== D2005.3 – Uncharacterized protein D2005.3 in Caenorhabditis elegans ==

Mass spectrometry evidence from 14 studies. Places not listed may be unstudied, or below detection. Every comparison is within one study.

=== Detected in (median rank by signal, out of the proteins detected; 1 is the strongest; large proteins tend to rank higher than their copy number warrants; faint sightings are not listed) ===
whole organism: no. 1200 of 4100 (4 studies, 1000 to 3400)
whole body: no. 1800 of 5100 (5 studies, 980 to 2300)
young adult: no. 2300 of 5200 (2 studies, 1900 to 2600)
whole animal: no. 2900 of 5200 (2 studies, 2200 to 3700)

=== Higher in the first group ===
day 5 vs day 1 of adulthood, wild type, in whole adult C. elegans worms: 1.6-fold (n=4)
daf-2(e1370) vs wild type, both at day 15 of adulthood, in whole adult C. elegans worms: 1.6-fold (n=4)

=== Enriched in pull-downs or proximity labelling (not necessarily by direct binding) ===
DAF-16::TurboID pull-down vs control line pull-down, wild-type background, in streptavidin pull-downs of biotinylated proteins from whole Caenorhabditis elegans animals: quantified only in DAF-16 wild type (n=3)